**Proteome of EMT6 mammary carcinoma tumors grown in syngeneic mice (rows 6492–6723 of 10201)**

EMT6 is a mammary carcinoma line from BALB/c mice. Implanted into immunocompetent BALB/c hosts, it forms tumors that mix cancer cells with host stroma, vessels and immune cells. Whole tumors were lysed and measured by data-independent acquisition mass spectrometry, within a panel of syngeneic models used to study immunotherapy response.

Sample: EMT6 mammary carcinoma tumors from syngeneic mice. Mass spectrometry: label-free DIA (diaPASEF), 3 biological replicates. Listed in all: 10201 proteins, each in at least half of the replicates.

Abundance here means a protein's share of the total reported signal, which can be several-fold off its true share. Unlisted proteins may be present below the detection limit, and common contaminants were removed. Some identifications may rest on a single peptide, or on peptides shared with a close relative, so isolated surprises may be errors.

• Nol12 – Nucleolar protein 12 [Q8BG17]  6.4 ppm
• Mdm2 – E3 ubiquitin-protein ligase Mdm2 [P23804]  6.4 ppm
• Slc35a3 – UDP-N-acetylglucosamine transporter [Q8R1T4]  6.4 ppm
• Ogg1 – N-glycosylase/DNA lyase [O08760]  6.4 ppm
• Cebpzos – Protein CEBPZOS [Q8BTE5]  6.4 ppm
• Tmem223 – Transmembrane protein 223 [Q9CQE2]  6.4 ppm
• Cygb – Cytoglobin [Q9CX80]  6.4 ppm
• Zfp36l1 – mRNA decay activator protein ZFP36L1 [P23950]  6.4 ppm
• Zwint – Outer kinetochore KNL1 complex subunit ZWINT [Q9CQU5]  6.4 ppm
• Prpf18 – Pre-mRNA-splicing factor 18 [Q8BM39]  6.4 ppm
• Ttc33 – Tetratricopeptide repeat protein 33 [Q9D6K7]  6.4 ppm
• Bace1 – Beta-secretase 1 [P56818]  6.4 ppm
• Rdh12 – Retinol dehydrogenase 12 [Q8BYK4]  6.4 ppm
• Adap2 – Arf-GAP with dual PH domain-containing protein 2 [Q8R2V5]  6.4 ppm
• Anapc10 – Anaphase-promoting complex subunit 10 [Q8K2H6]  6.4 ppm
• Dmtn – Dematin [Q9WV69]  6.4 ppm
• Nepro – Nucleolus and neural progenitor protein [Q8R2U2]  6.4 ppm
• Znf516 – Zinc finger protein 516 [Q7TSH3]  6.3 ppm
• Steep1 – STING ER exit protein [Q8VDP2]  6.3 ppm
• Nf2 – Merlin [P46662]  6.3 ppm
• Gna12 – Guanine nucleotide-binding protein subunit alpha-12 [P27600]  6.3 ppm
• Fbxo38 – F-box only protein 38 [Q8BMI0]  6.3 ppm
• Ttc21b – Tetratricopeptide repeat protein 21B [Q0HA38]  6.3 ppm
• Ercc4 – DNA repair endonuclease XPF [Q9QZD4]  6.3 ppm
• Ctnnbip1 – Beta-catenin-interacting protein 1 [Q9JJN6]  6.3 ppm
• Gps2 – G protein pathway suppressor 2 [Q921N8]  6.3 ppm
• Nos3 – Nitric oxide synthase 3 [P70313]  6.3 ppm
• Stard4 – StAR-related lipid transfer protein 4 [Q99JV5]  6.3 ppm
• Med11 – Mediator of RNA polymerase II transcription subunit 11 [Q9D8C6]  6.3 ppm
• Ppp1r37 – Protein phosphatase 1 regulatory subunit 37 [Q8BKR5]  6.3 ppm
• Ints15 – Integrator complex subunit 15 [Q8BGA7]  6.3 ppm
• Gpr180 – Integral membrane protein GPR180 [Q8BPS4]  6.3 ppm
• Rnaseh2b – Ribonuclease H2 subunit B [Q80ZV0]  6.3 ppm
• Tnip1 – TNFAIP3-interacting protein 1 [Q9WUU8]  6.3 ppm
• Angel2 – Protein angel homolog 2 [Q8K1C0]  6.3 ppm
• Dhdh – Trans-1,2-dihydrobenzene-1,2-diol dehydrogenase [Q9DBB8]  6.3 ppm
• Ankrd28 – Serine/threonine-protein phosphatase 6 regulatory ankyrin repeat subunit A [Q505D1]  6.3 ppm
• Ap5b1 – AP-5 complex subunit beta-1 [Q3TAP4]  6.3 ppm
• Entpd6 – Ectonucleoside triphosphate diphosphohydrolase 6 [Q3U0P5]  6.3 ppm
• Tgfb3 – Transforming growth factor beta-3 proprotein [P17125]  6.3 ppm
• Foxk2 – Forkhead box protein K2 [Q3UCQ1]  6.3 ppm
• Q9CRC3 – UPF0235 protein C15orf40 homolog  6.3 ppm
• Gprc5b – G-protein coupled receptor family C group 5 member B [Q923Z0]  6.3 ppm
• TMEM229B – Transmembrane protein 229B [Q8BFQ2]  6.3 ppm
• Gpr141 – Probable G-protein coupled receptor 141 [Q7TQP0]  6.3 ppm
• Sh2b2 – SH2B adapter protein 2 [Q9JID9]  6.3 ppm
• Vmn1r50 – Vomeronasal type-1 receptor 50 [Q9EP51]  6.3 ppm
• Cdh11 – Cadherin-11 [P55288]  6.3 ppm
• Cdk13 – Cyclin-dependent kinase 13 [Q69ZA1]  6.3 ppm
• Phaf1 – Phagosome assembly factor 1 [Q922R1]  6.3 ppm
• Znf318 – Zinc finger protein 318 [Q99PP2]  6.3 ppm
• Cgrrf1 – Cell growth regulator with RING finger domain protein 1 [Q8BMJ7]  6.2 ppm
• Sik2 – Serine/threonine-protein kinase SIK2 [Q8CFH6]  6.2 ppm
• Ubxn8 – UBX domain-containing protein 8 [Q9QZ49]  6.2 ppm
• Btbd1 – BTB/POZ domain-containing protein 1 [P58544]  6.2 ppm
• Nectin1 – Nectin-1 [Q9JKF6]  6.2 ppm
• Naa38 – N-alpha-acetyltransferase 38, NatC auxiliary subunit [Q9D2U5]  6.2 ppm
• Optn – Optineurin [Q8K3K8]  6.2 ppm
• Ocrl – Inositol polyphosphate 5-phosphatase OCRL [Q6NVF0]  6.2 ppm
• Prkg1 – cGMP-dependent protein kinase 1 [P0C605]  6.2 ppm
• Ghdc – GH3 domain-containing protein [Q99J23]  6.2 ppm
• Scyl3 – Protein-associating with the carboxyl-terminal domain of ezrin [Q9DBQ7]  6.2 ppm
• Kat8 – Histone acetyltransferase KAT8 [Q9D1P2]  6.2 ppm
• Celsr3 – Cadherin EGF LAG seven-pass G-type receptor 3 [Q91ZI0]  6.2 ppm
• Bin3 – Bridging integrator 3 [Q9JI08]  6.2 ppm
• Ncaph2 – Condensin-2 complex subunit H2 [Q8BSP2]  6.2 ppm
• Asrgl1 – Isoaspartyl peptidase/L-asparaginase [Q8C0M9]  6.2 ppm
• Lifr – Leukemia inhibitory factor receptor [P42703]  6.2 ppm
• Mgrn1 – E3 ubiquitin-protein ligase MGRN1 [Q9D074]  6.2 ppm
• Ahdc1 – Transcription factor Gibbin [Q6PAL7]  6.2 ppm
• Aftph – Aftiphilin [Q80WT5]  6.2 ppm
• Ckap2 – Cytoskeleton-associated protein 2 [Q3V1H1]  6.2 ppm
• Iqcb1 – IQ calmodulin-binding motif-containing protein 1 [Q8BP00]  6.2 ppm
• Apobec1 – C->U-editing enzyme APOBEC-1 [P51908]  6.2 ppm
• Pde4a – 3',5'-cyclic-AMP phosphodiesterase 4A [O89084]  6.2 ppm
• Naprt – Nicotinate phosphoribosyltransferase [Q8CC86]  6.2 ppm
• Znf346 – Zinc finger protein 346 [Q9R0B7]  6.2 ppm
• Kat5 – Histone acetyltransferase KAT5 [Q8CHK4]  6.2 ppm
• Trit1 – tRNA dimethylallyltransferase [Q80UN9]  6.2 ppm
• Alox12 – Polyunsaturated fatty acid lipoxygenase ALOX12 [P39655]  6.2 ppm
• Mrpl57 – Large ribosomal subunit protein mL63 [Q9CQF8]  6.2 ppm
• Fbxo5 – F-box only protein 5 [Q7TSG3]  6.1 ppm
• Il1b – Interleukin-1 beta [P10749]  6.1 ppm
• Peds1 – Plasmanylethanolamine desaturase 1 [Q99LQ7]  6.1 ppm
• Frk – Tyrosine-protein kinase FRK [Q922K9]  6.1 ppm
• Zfyve26 – Zinc finger FYVE domain-containing protein 26 [Q5DU37]  6.1 ppm
• Mis12 – Protein MIS12 homolog [Q9CY25]  6.1 ppm
• Borcs6 – BLOC-1-related complex subunit 6 [Q9D6W8]  6.1 ppm
• Oscp1 – Protein OSCP1 [Q8BHW2]  6.1 ppm
• Znf668 – Zinc finger protein 668 [Q8K2R5]  6.1 ppm
• Fbxo28 – F-box only protein 28 [Q8BIG4]  6.1 ppm
• Carmil2 – Capping protein, Arp2/3 and myosin-I linker protein 2 [Q3V3V9]  6.1 ppm
• Baz2b – Bromodomain adjacent to zinc finger domain protein 2B [A2AUY4]  6.1 ppm
• Rnf185 – E3 ubiquitin-protein ligase RNF185 [Q91YT2]  6.1 ppm
• Cyp4b1 – Cytochrome P450 4B1 [Q64462]  6.1 ppm
• Sh3bp2 – SH3 domain-binding protein 2 [Q06649]  6.1 ppm
• Cxcr4 – C-X-C chemokine receptor type 4 [P70658]  6.1 ppm
• Bbln – Bublin coiled-coil protein [P58686]  6.1 ppm, detected in 2 of 3
• Retsat – All-trans-retinol 13,14-reductase [Q64FW2]  6.1 ppm
• Cmbl – Carboxymethylenebutenolidase homolog [Q8R1G2]  6.1 ppm
• Bcl2 – Apoptosis regulator Bcl-2 [P10417]  6.1 ppm
• Cxxc4 – CXXC-type zinc finger protein 4 [Q6NXI8]  6.1 ppm
• Tmem231 – Transmembrane protein 231 [Q3U284]  6.1 ppm
• Clmn – Calmin [Q8C5W0]  6.1 ppm
• Slc29a2 – Equilibrative nucleoside transporter 2 [Q61672]  6.1 ppm
• Acss1 – Acetyl-coenzyme A synthetase 2-like, mitochondrial [Q99NB1]  6.1 ppm
• Eef2k – Eukaryotic elongation factor 2 kinase [O08796]  6.1 ppm
• Pmf1 – Polyamine-modulated factor 1 [Q9CPV5]  6.1 ppm
• Bmp1 – Bone morphogenetic protein 1 [P98063]  6.1 ppm
• Mob3a – MOB kinase activator 3A [Q8BSU7]  6.1 ppm
• Tmem177 – Transmembrane protein 177 [Q8BPE4]  6.1 ppm
• Tti1 – TELO2-interacting protein 1 homolog [Q91V83]  6.1 ppm
• St3gal5 – Lactosylceramide alpha-2,3-sialyltransferase [O88829]  6.1 ppm
• Drosha – Ribonuclease 3 [Q5HZJ0]  6 ppm
• Tmem129 – E3 ubiquitin-protein ligase TM129 [Q8K304]  6 ppm
• Tmem138 – Transmembrane protein 138 [Q9D6G5]  6 ppm
• Slc43a1 – Large neutral amino acids transporter small subunit 3 [Q8BSM7]  6 ppm
• Ndel1 – Nuclear distribution protein nudE-like 1 [Q9ERR1]  6 ppm
• Dtx2 – Probable E3 ubiquitin-protein ligase DTX2 [Q8R3P2]  6 ppm
• Spg11 – Spatacsin [Q3UHA3]  6 ppm
• Serpina3g – Serine protease inhibitor A3G [Q5I2A0]  6 ppm
• Gfod2 – Glucose-fructose oxidoreductase domain-containing protein 2 [Q9CYH5]  6 ppm
• Crcp – DNA-directed RNA polymerase III subunit RPC9 [O35427]  6 ppm
• Dhrs9 – Dehydrogenase/reductase SDR family member 9 [Q58NB6]  6 ppm
• Slc35d2 – Nucleotide sugar transporter SLC35D2 [Q762D5]  6 ppm
• Selenoo – Protein adenylyltransferase SelO, mitochondrial [Q9DBC0]  6 ppm
• Cdk5rap1 – Mitochondrial tRNA methylthiotransferase CDK5RAP1 [Q8BTW8]  6 ppm
• Arsa – Arylsulfatase A [P50428]  6 ppm
• Leng8 – Leukocyte receptor cluster member 8 homolog [Q8CBY3]  6 ppm
• Spen – Msx2-interacting protein [Q62504]  6 ppm
• Mettl6 – tRNA N(3)-cytidine methyltransferase METTL6 [Q8BVH9]  6 ppm
• Nr2c2ap – Nuclear receptor 2C2-associated protein [Q3TV70]  6 ppm
• Kat2a – Histone acetyltransferase KAT2A [Q9JHD2]  6 ppm
• Pdcd2l – Programmed cell death protein 2-like [Q8C5N5]  6 ppm
• Stard7 – StAR-related lipid transfer protein 7, mitochondrial [Q8R1R3]  6 ppm
• Slc25a19 – Mitochondrial thiamine pyrophosphate carrier [Q9DAM5]  6 ppm
• Uaca – Uveal autoantigen with coiled-coil domains and ankyrin repeats [Q8CGB3]  6 ppm
• Rcor3 – REST corepressor 3 [Q6PGA0]  6 ppm
• Prelid1 – PRELI domain-containing protein 1, mitochondrial [Q8R107]  6 ppm
• Strada – STE20-related kinase adapter protein alpha [Q3UUJ4]  6 ppm
• Dicer1 – Endoribonuclease Dicer [Q8R418]  6 ppm
• Maff – Transcription factor MafF [O54791]  6 ppm
• Cep131 – Centrosomal protein of 131 kDa [Q62036]  5.9 ppm
• Ythdc2 – 3'-5' RNA helicase YTHDC2 [B2RR83]  5.9 ppm
• Ift140 – Intraflagellar transport protein 140 homolog [E9PY46]  5.9 ppm
• H3-5 – Histone H3.3C [P02301]  5.9 ppm
• Haus7 – HAUS augmin-like complex subunit 7 [Q8BKT8]  5.9 ppm
• Pagr1a – PAXIP1-associated glutamate-rich protein 1A [Q99L02]  5.9 ppm
• Nbea – Neurobeachin [Q9EPN1]  5.9 ppm
• Atxn1l – Ataxin-1-like [P0C7T6]  5.9 ppm
• Ubr3 – E3 ubiquitin-protein ligase UBR3 [Q5U430]  5.9 ppm
• Nek6 – Serine/threonine-protein kinase Nek6 [Q9ES70]  5.9 ppm
• Zcchc17 – Zinc finger CCHC domain-containing protein 17 [Q9ESX4]  5.9 ppm
• Tmem41a – Transmembrane protein 41A [Q9D8U2]  5.9 ppm
• Suco – SUN domain-containing ossification factor [Q8C341]  5.9 ppm
• Jmjd1c – Probable JmjC domain-containing histone demethylation protein 2C [Q69ZK6]  5.9 ppm
• Dmac2l – ATP synthase subunit s, mitochondrial [Q9CRA7]  5.9 ppm
• Tex30 – Testis-expressed protein 30 [Q3TUU5]  5.9 ppm
• Actr6 – Actin-related protein 6 [Q9D864]  5.9 ppm
• Garnl3 – GTPase-activating Rap/Ran-GAP domain-like protein 3 [Q3V0G7]  5.9 ppm
• Pcmtd1 – Protein-L-isoaspartate O-methyltransferase domain-containing protein 1 [P59913]  5.9 ppm
• Rgmb – Repulsive guidance molecule B [Q7TQ33]  5.9 ppm
• Znf277 – Zinc finger protein 277 [E9Q6D6]  5.9 ppm
• Rbms3 – RNA-binding motif, single-stranded-interacting protein 3 [Q8BWL5]  5.9 ppm
• Fam32a – Protein FAM32A [Q9CR80]  5.9 ppm
• Lig4 – DNA ligase 4 [Q8BTF7]  5.9 ppm
• Rpe – Ribulose-phosphate 3-epimerase [Q8VEE0]  5.9 ppm
• Irs1 – Insulin receptor substrate 1 [P35569]  5.9 ppm
• Gpatch1 – G patch domain-containing protein 1 [Q9DBM1]  5.9 ppm
• Rbm45 – RNA-binding protein 45 [Q8BHN5]  5.9 ppm
• Marf1 – Meiosis regulator and mRNA stability factor 1 [Q8BJ34]  5.9 ppm
• Tlr9 – Toll-like receptor 9 [Q9EQU3]  5.9 ppm
• Emp2 – Epithelial membrane protein 2 [O88662]  5.9 ppm
• Tuft1 – Tuftelin [O08970]  5.9 ppm
• Slu7 – Pre-mRNA-splicing factor SLU7 [Q8BHJ9]  5.9 ppm
• Stfa3 – Stefin-3 [P35173]  5.9 ppm
• Parp16 – Protein mono-ADP-ribosyltransferase PARP16 [Q7TMM8]  5.9 ppm
• Pi15 – Peptidase inhibitor 15 [Q8BS03]  5.9 ppm
• Scrn2 – Secernin-2 [Q8VCA8]  5.9 ppm
• Mras – Ras-related protein M-Ras [O08989]  5.9 ppm
• Mbnl3 – Muscleblind-like protein 3 [Q8R003]  5.9 ppm
• Nup42 – Nucleoporin NUP42 [Q8CIC2]  5.9 ppm
• Usf2 – Upstream stimulatory factor 2 [Q64705]  5.8 ppm
• Armc5 – Armadillo repeat-containing protein 5 [Q5EBP3]  5.8 ppm
• Ripk2 – Receptor-interacting serine/threonine-protein kinase 2 [P58801]  5.8 ppm
• Cnst – Consortin [Q8CBC4]  5.8 ppm
• Xrcc4 – DNA repair protein XRCC4 [Q924T3]  5.8 ppm
• Wwtr1 – WW domain-containing transcription regulator protein 1 [Q9EPK5]  5.8 ppm
• Smyd3 – Histone-lysine N-methyltransferase SMYD3 [Q9CWR2]  5.8 ppm
• Atp5mc2 – ATP synthase F(0) complex subunit C2, mitochondrial [P56383]  5.8 ppm
• Vmac – Vimentin-type intermediate filament-associated coiled-coil protein [Q8BP01]  5.8 ppm
• Fap – Prolyl endopeptidase FAP [P97321]  5.8 ppm
• Abhd17a – Alpha/beta hydrolase domain-containing protein 17A [Q99JW1]  5.8 ppm
• Cdan1 – Codanin-1 [Q8CC12]  5.8 ppm
• Katnal1 – Katanin p60 ATPase-containing subunit A-like 1 [Q8K0T4]  5.8 ppm
• Usp30 – Ubiquitin carboxyl-terminal hydrolase 30 [Q3UN04]  5.8 ppm
• B4galt3 – Beta-1,4-galactosyltransferase 3 [Q91YY2]  5.8 ppm
• Slc25a48 – Solute carrier family 25 member 48 [Q8BW66]  5.8 ppm
• Naa40 – N-alpha-acetyltransferase 40 [Q8VE10]  5.8 ppm
• Dxo – Decapping and exoribonuclease protein [O70348]  5.8 ppm
• Dph6 – Diphthine--ammonia ligase [Q9CQ28]  5.8 ppm
• Hexim2 – Protein HEXIM2 [Q3TVI4]  5.8 ppm
• Clasrp – CLK4-associating serine/arginine rich protein [Q8CFC7]  5.8 ppm
• Rlig1 – RNA ligase 1 [Q8BHN7]  5.8 ppm
• Snx29 – Sorting nexin-29 [Q9D3S3]  5.8 ppm
• Ccl6 – C-C motif chemokine 6 [P27784]  5.8 ppm
• Cblb – E3 ubiquitin-protein ligase CBL-B [Q3TTA7]  5.8 ppm
• Dnajc17 – DnaJ homolog subfamily C member 17 [Q91WT4]  5.8 ppm
• Cd300c2 – CMRF-35-like molecule 4 [Q7TSN2]  5.8 ppm, detected in 2 of 3
• Stard13 – StAR-related lipid transfer protein 13 [Q923Q2]  5.8 ppm
• Tmem126b – Complex I assembly factor TMEM126B, mitochondrial [Q9D1R1]  5.8 ppm
• Msl2 – E3 ubiquitin-protein ligase MSL2 [Q69ZF8]  5.8 ppm
• Pdzd7 – PDZ domain-containing protein 7 [E9Q9W7]  5.7 ppm
• Sorcs2 – VPS10 domain-containing receptor SorCS2 [Q9EPR5]  5.7 ppm
• Lpin1 – Phosphatidate phosphatase LPIN1 [Q91ZP3]  5.7 ppm
• Birc5 – Baculoviral IAP repeat-containing protein 5 [O70201]  5.7 ppm
• Ca13 – Carbonic anhydrase 13 [Q9D6N1]  5.7 ppm
• Gid4 – Glucose-induced degradation protein 4 homolog [Q9CPY6]  5.7 ppm
• Rtn4ip1 – NAD(P)H oxidoreductase RTN4IP1, mitochondrial [Q924D0]  5.7 ppm
• Mrps12 – Small ribosomal subunit protein uS12m [O35680]  5.7 ppm
• Stk25 – Serine/threonine-protein kinase 25 [Q9Z2W1]  5.7 ppm
• Tmem67 – Meckelin [Q8BR76]  5.7 ppm
• Ppil2 – RING-type E3 ubiquitin-protein ligase PPIL2 [Q9D787]  5.7 ppm
• Dennd6a – Protein DENND6A [Q8BH65]  5.7 ppm
• Pls1 – Plastin-1 [Q3V0K9]  5.7 ppm
• Arhgef40 – Rho guanine nucleotide exchange factor 40 [Q3UPH7]  5.7 ppm
• Sh3bp5l – SH3 domain-binding protein 5-like [Q99LH9]  5.7 ppm
• Igsf6 – Immunoglobulin superfamily member 6 [P0C6B7]  5.7 ppm
• Prrc2b – Protein PRRC2B [Q7TPM1]  5.7 ppm
• Oas2 – 2'-5'-oligoadenylate synthase 2 [E9Q9A9]  5.7 ppm
• Arxes1/Arxes2 – Adipocyte-related X-chromosome expressed sequence 1 [C0HK79]  5.7 ppm
• Rrp7a – Ribosomal RNA-processing protein 7 homolog A [Q9D1C9]  5.7 ppm